Title: NCU03749, hydroxyacylglutathione hydrolase in Neurospora crassa [V5IL53]

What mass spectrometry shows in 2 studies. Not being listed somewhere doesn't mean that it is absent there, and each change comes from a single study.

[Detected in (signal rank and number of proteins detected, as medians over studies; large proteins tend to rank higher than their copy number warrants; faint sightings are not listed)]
- conidia	no. 280 of 3600 (1 study)
- mycelium	no. 440 of 3600 (1 study)
- cultured cells	no. 800 of 3600 (1 study)